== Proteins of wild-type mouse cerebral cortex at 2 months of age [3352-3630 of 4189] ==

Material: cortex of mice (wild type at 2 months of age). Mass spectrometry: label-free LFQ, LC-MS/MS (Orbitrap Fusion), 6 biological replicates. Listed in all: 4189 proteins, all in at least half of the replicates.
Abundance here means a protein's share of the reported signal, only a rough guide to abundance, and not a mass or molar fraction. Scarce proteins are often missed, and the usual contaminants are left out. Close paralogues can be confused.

symbol	accession	name	abundance (ppm)
Fuom	Q8R2K1	Fucose mutarotase	4.9
Grn	P28798	Progranulin	4.9
Syt17	Q920M7	Synaptotagmin-17	4.9
Ppp1r14a	Q91VC7	Protein phosphatase 1 regulatory subunit 14A	4.9
Rims3	Q80U57	Regulating synaptic membrane exocytosis protein 3	4.9
Mark3	Q03141	MAP/microtubule affinity-regulating kinase 3	4.9
Gmpr2	Q99L27	GMP reductase 2	4.9
Grip1	Q925T6	Glutamate receptor-interacting protein 1	4.9
Pip4p1	Q3TWL2	Type 1 phosphatidylinositol 4,5-bisphosphate 4-phosphatase	4.9
Romo1	P60603	Reactive oxygen species modulator 1	4.9
Grsf1	Q8C5Q4	G-rich sequence factor 1	4.8
Rhot2	Q8JZN7	Mitochondrial Rho GTPase 2	4.8
Rabgap1l	A6H6A9	Rab GTPase-activating protein 1-like	4.8
Spire1	Q52KF3	Protein spire homolog 1	4.8
Aida	Q8C4Q6	Axin interactor, dorsalization-associated protein	4.8
Ncoa1	P70365	Nuclear receptor coactivator 1	4.8
Ulk3	Q3U3Q1	Serine/threonine-protein kinase ULK3	4.8
Kcna6	Q61923	Potassium voltage-gated channel subfamily A member 6	4.8
Abcf3	Q8K268	ATP-binding cassette sub-family F member 3	4.8
Apool	Q78IK4	MICOS complex subunit Mic27	4.8
Sdhaf2	Q8C6I2	Succinate dehydrogenase assembly factor 2, mitochondrial	4.8
Aacs	Q9D2R0	Acetoacetyl-CoA synthetase	4.8
Agpat5	Q9D1E8	1-acyl-sn-glycerol-3-phosphate acyltransferase epsilon	4.8
Rexo2	Q9D8S4	Oligoribonuclease, mitochondrial	4.8
Ighg2b	P01867	Immunoglobulin heavy constant gamma 2B	4.8
Mrpl50	Q8VDT9	Large ribosomal subunit protein mL50	4.8
Ebp	P70245	3-beta-hydroxysteroid-Delta(8),Delta(7)-isomerase	4.8
Stard10	Q9JMD3	START domain-containing protein 10	4.8
Ccm2	Q8K2Y9	Cerebral cavernous malformations protein 2 homolog	4.7
Papss1	Q60967	Bifunctional 3'-phosphoadenosine 5'-phosphosulfate synthase 1	4.7
Fibp	Q9JI19	Acidic fibroblast growth factor intracellular-binding protein	4.7
Tenm2	Q9WTS5	Teneurin-2	4.7
Rab9a	Q9R0M6	Ras-related protein Rab-9A	4.7
Prr7	Q3V0I2	Proline-rich protein 7	4.7
Cenpf	E9Q3P4	Centromere protein F	4.7
Nubpl	Q9CWD8	Iron-sulfur cluster transfer protein NUBPL	4.7
Raph1	F2Z3U3	Ras association (RalGDS/AF-6) and pleckstrin homology domains 1	4.7
Mfsd4a	Q6PDC8	Major facilitator superfamily domain-containing protein 4A	4.7
Brinp2	Q6DFY8	BMP/retinoic acid-inducible neural-specific protein 2	4.7
Ube4a	E9Q735	Ubiquitin conjugation factor E4 A	4.7
Kcnj3	P63250	G protein-activated inward rectifier potassium channel 1	4.7
Magt1	Q9CQY5	Dolichyl-diphosphooligosaccharide--protein glycosyltransferase subunit MAGT1	4.7
Ppm1b	P36993	Protein phosphatase 1B	4.7
Ankh	Q9JHZ2	Mineralization regulator ANKH	4.7
Bcas2	Q9D287	Pre-mRNA-splicing factor SPF27	4.6
Desi1	Q9CQT7	Desumoylating isopeptidase 1	4.6
Ubp1	Q811S7	Upstream-binding protein 1	4.6
Smap	Q9R0P4	Small acidic protein	4.6
Nell2	Q61220	Protein kinase C-binding protein NELL2	4.6
Ephb2	P54763	Ephrin type-B receptor 2	4.6
Slc18a2	Q8BRU6	Synaptic vesicular amine transporter	4.6
Fkbp1b	Q9Z2I2	Peptidyl-prolyl cis-trans isomerase FKBP1B	4.6
Spart	Q8R1X6	Spartin	4.6
Chgb	P16014	Secretogranin-1	4.6
Slc38a1	Q8K2P7	Sodium-coupled neutral amino acid symporter 1	4.6
Cyp51a1	Q8K0C4	Lanosterol 14-alpha demethylase	4.6
Atrn	Q9WU60	Attractin	4.6
Ralb	Q9JIW9	Ras-related protein Ral-B	4.6
Suox	Q8R086	Sulfite oxidase, mitochondrial	4.6
Lgmn	O89017	Legumain	4.6
Mrpl3	Q99N95	Large ribosomal subunit protein uL3m	4.6
Crocc	Q8CJ40	Rootletin	4.6
Snrk	Q8VDU5	SNF-related serine/threonine-protein kinase	4.5
Gatm	Q9D964	Glycine amidinotransferase, mitochondrial	4.5
Dmac2l	Q9CRA7	ATP synthase subunit s, mitochondrial	4.5
Cnpy3	Q9DAU1	Protein canopy homolog 3	4.5
Erlec1	Q8VEH8	Endoplasmic reticulum lectin 1	4.5
Cers1	P27545	Ceramide synthase 1	4.5
Oxsm	Q9D404	3-oxoacyl-[acyl-carrier-protein] synthase, mitochondrial	4.5
Dnajc3	Q91YW3	DnaJ homolog subfamily C member 3	4.5
Tbcd	Q8BYA0	Tubulin-specific chaperone D	4.5
Snrpa1	P57784	U2 small nuclear ribonucleoprotein A'	4.5
Chat	Q03059	Choline O-acetyltransferase	4.5
Tsc1	Q9EP53	Hamartin	4.5
Ier3ip1	Q9CR20	Immediate early response 3-interacting protein 1	4.5
Selenof	Q9ERR7	Selenoprotein F	4.5
Spcs1	Q9D958	Signal peptidase complex subunit 1	4.5
Cpt2	P52825	Carnitine O-palmitoyltransferase 2, mitochondrial	4.5
Mycbp2	Q7TPH6	E3 ubiquitin-protein ligase MYCBP2	4.5
Chmp2a	Q9DB34	Charged multivesicular body protein 2a	4.5
Psmg1	Q9JK23	Proteasome assembly chaperone 1	4.5
Emc3	Q99KI3	ER membrane protein complex subunit 3	4.4
Lrrtm2	Q8BGA3	Leucine-rich repeat transmembrane neuronal protein 2	4.4
Mrps9	Q9D7N3	Small ribosomal subunit protein uS9m	4.4
Cdc16	Q8R349	Cell division cycle protein 16 homolog	4.4
Map2k7	Q8CE90	Dual specificity mitogen-activated protein kinase kinase 7	4.4
Luc7l2	Q7TNC4	Putative RNA-binding protein Luc7-like 2	4.4
Uqcc2	Q9CQY6	Ubiquinol-cytochrome c reductase complex assembly factor 2	4.4
Slc12a9	Q99MR3	Solute carrier family 12 member 9	4.4
Washc4	Q3UMB9	WASH complex subunit 4	4.4
Ankrd34b	Q3UUF8	Ankyrin repeat domain-containing protein 34B	4.4
Maml2	E9Q7L5	Mastermind like transcriptional coactivator 2	4.4
Epg5	Q80TA9	Ectopic P granules protein 5 homolog	4.4
Dmxl1	Q6PNC0	DmX-like protein 1	4.4
Ndufaf1	Q9CWX2	Complex I intermediate-associated protein 30, mitochondrial	4.4
Ddhd1	Q80YA3	Phospholipase DDHD1	4.4
Cbs	Q91WT9	Cystathionine beta-synthase	4.4
Ranbp9	P69566	Ran-binding protein 9	4.3
Vti1a	O89116	Vesicle transport through interaction with t-SNAREs homolog 1A	4.3
Cbarp	Q66L44	Voltage-dependent calcium channel beta subunit-associated regulatory protein	4.3
Dag1	Q62165	Dystroglycan 1	4.3
Plrg1	Q922V4	Pleiotropic regulator 1	4.3
Dhrs7b	Q99J47	Dehydrogenase/reductase SDR family member 7B	4.3
Chmp1a	Q921W0	Charged multivesicular body protein 1a	4.3
Lrrc4c	Q8C031	Leucine-rich repeat-containing protein 4C	4.3
As3mt	Q91WU5	Arsenite methyltransferase	4.3
Mrps5	Q99N87	Small ribosomal subunit protein uS5m	4.3
Prpf31	Q8CCF0	U4/U6 small nuclear ribonucleoprotein Prp31	4.3
Vamp4	O70480	Vesicle-associated membrane protein 4	4.3
Nudt5	Q9JKX6	ADP-sugar pyrophosphatase	4.3
Nck1	Q99M51	SH2/SH3 adapter protein Nck1	4.3
Cav1	P49817	Caveolin-1	4.3
Guf1	Q8C3X4	Translation factor Guf1, mitochondrial	4.3
Poldip3	Q8BG81	Polymerase delta-interacting protein 3	4.2
Hapln2	Q9ESM3	Hyaluronan and proteoglycan link protein 2	4.2
Asic1	Q6NXK8	Acid-sensing ion channel 1	4.2
Ate1	Q9Z2A5	Arginyl-tRNA--protein transferase 1	4.2
Erlin1	Q91X78	Erlin-1	4.2
Hspbp1	Q99P31	Hsp70-binding protein 1	4.2
Nova1	Q9JKN6	RNA-binding protein Nova-1	4.2
Tmem132a	Q922P8	Transmembrane protein 132A	4.2
Rfk	Q8CFV9	Riboflavin kinase	4.2
Cd99l2	Q8BIF0	CD99 antigen-like protein 2	4.2
Cp	Q61147	Ceruloplasmin	4.2
Ca10	P61215	Carbonic anhydrase-related protein 10	4.2
Dnajb6	O54946	DnaJ homolog subfamily B member 6	4.2
Stx8	O88983	Syntaxin-8	4.2
Gigyf2	Q6Y7W8	GRB10-interacting GYF protein 2	4.2
Lrrc40	Q9CRC8	Leucine-rich repeat-containing protein 40	4.2
Fdxr	Q61578	NADPH:adrenodoxin oxidoreductase, mitochondrial	4.2
Sf3a2	Q62203	Splicing factor 3A subunit 2	4.2
Zzef1	Q5SSH7	Zinc finger ZZ-type and EF-hand domain-containing protein 1	4.2
Kcnt1	Q6ZPR4	Potassium channel subfamily T member 1	4.2
Atp6ap2	Q9CYN9	Renin receptor	4.2
Rbsn	Q80Y56	Rabenosyn-5	4.2
Spata2l	Q8BNN1	Spermatogenesis-associated protein 2-like protein	4.2
Wdr20	Q9D5R2	WD repeat-containing protein 20	4.2
Palmd	Q9JHU2	Palmdelphin	4.1
Odr4	Q4PJX1	Protein odr-4 homolog	4.1
Mrps30	Q9D0G0	Large ribosomal subunit protein mL65	4.1
Tmt1a	Q8C6B0	Methyltransferase like 7A1	4.1
Ildr2	B5TVM2	Immunoglobulin-like domain-containing receptor 2	4.1
Josd2	Q9CR30	Josephin-2	4.1
Slc25a42	Q8R0Y8	Mitochondrial coenzyme A transporter SLC25A42	4.1
Myl4	P09541	Myosin light chain 4	4.1
Pank4	Q80YV4	4'-phosphopantetheine phosphatase	4.1
Nme3	Q9WV85	Nucleoside diphosphate kinase 3	4.1
Arfgef1	G3X9K3	Brefeldin A-inhibited guanine nucleotide-exchange protein 1	4.1
Dnal1	Q05A62	Dynein axonemal light chain 1	4.1
Vps41	Q5KU39	Vacuolar protein sorting-associated protein 41 homolog	4.1
Bcam	Q9R069	Basal cell adhesion molecule	4.1
Csmd2	V9GX34	CUB and Sushi multiple domains 2	4.1
Aldh1a7	O35945	Aldehyde dehydrogenase, cytosolic 1	4.1
Ogfr	Q99PG2	Opioid growth factor receptor	4.1
Mapk8	Q91Y86	Mitogen-activated protein kinase 8	4.1
Snx9	Q91VH2	Sorting nexin-9	4.1
Ndufaf4	Q9D1H6	NADH dehydrogenase [ubiquinone] 1 alpha subcomplex assembly factor 4	4.1
Bag4	Q8CI61	BAG family molecular chaperone regulator 4	4.1
Elp3	Q9CZX0	Elongator complex protein 3	4.1
Arl2	Q9D0J4	ADP-ribosylation factor-like protein 2	4
Coq5	Q9CXI0	2-methoxy-6-polyprenyl-1,4-benzoquinol methylase, mitochondrial	4
Luc7l3	Q5SUF2	Luc7-like protein 3	4
Sorcs2	Q9EPR5	VPS10 domain-containing receptor SorCS2	4
Ppp4c	P97470	Serine/threonine-protein phosphatase 4 catalytic subunit	4
Ap3b1	Q9Z1T1	AP-3 complex subunit beta-1	4
Nt5c3b	Q3UFY7	7-methylguanosine phosphate-specific 5'-nucleotidase	4
Pde12	Q3TIU4	2',5'-phosphodiesterase 12	4
Evi5l	H3BJ67	Ecotropic viral integration site 5 like	4
Sec61g	P60060	Protein transport protein Sec61 subunit gamma	4
Nup62	Q63850	Nuclear pore glycoprotein p62	4
Rnf126	Q91YL2	E3 ubiquitin-protein ligase RNF126	4
C2cd5	Q7TPS5	C2 domain-containing protein 5	4
Rgs9	O54828	Regulator of G-protein signaling 9	4
Pum1	Q80U78	Pumilio homolog 1	4
Iqcb1	Q8BP00	IQ calmodulin-binding motif-containing protein 1	4
Arvcf	P98203	Splicing regulator ARVCF	4
Fez1	Q8K0X8	Fasciculation and elongation protein zeta-1	4
Abca2	P41234	ATP-binding cassette sub-family A member 2	4
Hypk	Q9CR41	Huntingtin-interacting protein K	3.9
Mdga2	P60755	MAM domain-containing glycosylphosphatidylinositol anchor protein 2	3.9
Sphk2	Q9JIA7	Sphingosine kinase 2	3.9
Aspscr1	Q8VBT9	Tether containing UBX domain for GLUT4	3.9
Flrt2	Q8BLU0	Leucine-rich repeat transmembrane protein FLRT2	3.9
Dtx3	Q80V91	Probable E3 ubiquitin-protein ligase DTX3	3.9
Cacna1a	P97445	Voltage-dependent P/Q-type calcium channel subunit alpha-1A	3.9
Hectd3	Q3U487	E3 ubiquitin-protein ligase HECTD3	3.9
Pdzd8	B9EJ80	PDZ domain-containing protein 8	3.9
Cherp	Q8CGZ0	Calcium homeostasis endoplasmic reticulum protein	3.9
Lman1	Q9D0F3	Protein ERGIC-53	3.9
Smarca5	Q91ZW3	SWI/SNF-related matrix-associated actin-dependent regulator of chromatin subfamily A member 5	3.9
Yars2	Q8BYL4	Tyrosine--tRNA ligase, mitochondrial	3.9
Ermp1	Q3UVK0	Endoplasmic reticulum metallopeptidase 1	3.9
Gpc4	P51655	Glypican-4	3.9
Commd3	Q63829	COMM domain-containing protein 3	3.9
Pde4a	O89084	3',5'-cyclic-AMP phosphodiesterase 4A	3.9
Tars2	Q3UQ84	Threonine--tRNA ligase, mitochondrial	3.9
Dus3l	Q91XI1	tRNA-dihydrouridine(47) synthase [NAD(P)(+)]-like	3.8
Washc2	Q6PGL7	WASH complex subunit 2	3.8
Slc4a3	P16283	Anion exchange protein 3	3.8
Heatr5b	Q8C547	HEAT repeat-containing protein 5B	3.8
Abcf1	Q6P542	ATP-binding cassette sub-family F member 1	3.8
Golph3	Q9CRA5	Golgi phosphoprotein 3	3.8
Rab9b	Q8BHH2	Ras-related protein Rab-9B	3.8
Sema4d	O09126	Semaphorin-4D	3.8
Plekhb1	Q9QYE9	Pleckstrin homology domain-containing family B member 1	3.8
Lysmd1	Q9D0E3	LysM and putative peptidoglycan-binding domain-containing protein 1	3.8
Cmtr1	Q9DBC3	Cap-specific mRNA (nucleoside-2'-O-)-methyltransferase 1	3.8
Smad3/Smad2	Q8BUN5	Mothers against decapentaplegic homolog 3	3.8
Ca14	Q9WVT6	Carbonic anhydrase 14	3.8
Mcf2l	Q64096	Guanine nucleotide exchange factor DBS	3.8
Wdr45	Q91VM3	WD repeat domain phosphoinositide-interacting protein 4	3.8
Ace	P09470	Angiotensin-converting enzyme	3.8
Lrrfip1	Q3UZ39	Leucine-rich repeat flightless-interacting protein 1	3.8
Fcsk	Q7TMC8	L-fucose kinase	3.8
Lman2l	P59481	VIP36-like protein	3.8
Ube2h	P62257	Ubiquitin-conjugating enzyme E2 H	3.8
Dis3l2	Q8CI75	DIS3-like exonuclease 2	3.8
Mrpl28	Q9D1B9	Large ribosomal subunit protein bL28m	3.8
Tm9sf4	Q8BH24	Transmembrane 9 superfamily member 4	3.8
Rell2	Q8BRJ3	RELT-like protein 2	3.8
Upf2	A2AT37	Regulator of nonsense transcripts 2	3.7
Ids	Q08890	Iduronate 2-sulfatase	3.7
Gprin3	Q8BWS5	G protein-regulated inducer of neurite outgrowth 3	3.7
Mrps28	Q9CY16	Small ribosomal subunit protein bS1m	3.7
Lrp1b	Q9JI18	Low-density lipoprotein receptor-related protein 1B	3.7
Ago1	Q8CJG1	Protein argonaute-1	3.7
Mark4	Q8CIP4	MAP/microtubule affinity-regulating kinase 4	3.7
Tesc	Q9JKL5	Calcineurin B homologous protein 3	3.7
Hmga1	P17095	High mobility group protein HMG-I/HMG-Y	3.7
Fam91a1	Q3UVG3	Protein FAM91A1	3.7
Rbm25	B2RY56	RNA-binding protein 25	3.7
Otud6b	Q8K2H2	Deubiquitinase OTUD6B	3.7
Ubxn7	Q6P5G6	UBX domain-containing protein 7	3.7
Nup205	B9EJ54	Nucleoporin 205	3.7
Gc	P21614	Vitamin D-binding protein	3.7
Dpm1	O70152	Dolichol-phosphate mannosyltransferase subunit 1	3.7
Znf207	Q9JMD0	BUB3-interacting and GLEBS motif-containing protein ZNF207	3.7
Sf3b5	Q923D4	Splicing factor 3B subunit 5	3.7
Shfl	Q8CAK3	Shiftless antiviral inhibitor of ribosomal frameshifting protein homolog	3.7
Ptprg	Q05909	Receptor-type tyrosine-protein phosphatase gamma	3.7
Ugt8	Q64676	2-hydroxyacylsphingosine 1-beta-galactosyltransferase	3.7
Mrpl41	Q9CQN7	Large ribosomal subunit protein mL41	3.7
Phf5a	P83870	PHD finger-like domain-containing protein 5A	3.7
Cmip	Q9D486	C-Maf-inducing protein	3.7
Glmn	Q8BZM1	Glomulin	3.7
Ufl1	Q8CCJ3	E3 UFM1-protein ligase 1	3.7
Plcb3	P51432	1-phosphatidylinositol 4,5-bisphosphate phosphodiesterase beta-3	3.6
Shisa9	Q9CZN4	Protein shisa-9	3.6
Tph2	Q8CGV2	Tryptophan 5-hydroxylase 2	3.6
Mmgt1	Q8K273	ER membrane protein complex subunit 5	3.6
Ggact	Q923B0	Gamma-glutamylaminecyclotransferase	3.6
Emc7	Q9EP72	Endoplasmic reticulum membrane protein complex subunit 7	3.6
Shoc2	O88520	Leucine-rich repeat protein SHOC-2	3.6
Kcnip2	Q9JJ69	A-type potassium channel modulatory protein KCNIP2	3.6
Gbf1	Q6DFZ1	Golgi-specific brefeldin A-resistance guanine nucleotide exchange factor 1	3.6
Mrpl1	Q99N96	Large ribosomal subunit protein uL1m	3.6
Aktip	Q64362	AKT-interacting protein	3.6
Amigo1	Q80ZD8	Amphoterin-induced protein 1	3.6
Commd5	Q8R395	COMM domain-containing protein 5	3.6
Cnot3	Q8K0V4	CCR4-NOT transcription complex subunit 3	3.6
Cldnd1	Q9CQX5	Claudin domain-containing protein 1	3.6
Acsl5	Q8JZR0	Long-chain-fatty-acid--CoA ligase 5	3.6
Ghitm	Q91VC9	Growth hormone-inducible transmembrane protein	3.6
Nlgn1	Q99K10	Neuroligin-1	3.6
Pnpla8	Q8K1N1	Calcium-independent phospholipase A2-gamma	3.6
Tbrg4	Q91YM4	FAST kinase domain-containing protein 4	3.6
Cacna1h	O88427	Voltage-dependent T-type calcium channel subunit alpha-1H	3.6
Cdip1	Q9DB75	Cell death-inducing p53-target protein 1	3.6
Hdac4	Q6NZM9	Histone deacetylase 4	3.6
Tango2	P54797	Transport and Golgi organization 2 homolog	3.6
Tsc2	Q61037	Tuberin	3.6
Tpd52l1	O54818	Tumor protein D53	3.5
Vps39	Q8R5L3	Vam6/Vps39-like protein	3.5
Hdhd5	Q91WM2	Haloacid dehalogenase-like hydrolase domain-containing 5	3.5
Mrpl15	Q9CPR5	Large ribosomal subunit protein uL15m	3.5
Mb21d2	D3Z742	Nucleotidyltransferase MB21D2	3.5
Ahi1	Q8K3E5	Jouberin	3.5
Endog	O08600	Endonuclease G, mitochondrial	3.5
Elmo1	Q8BPU7	Engulfment and cell motility protein 1	3.5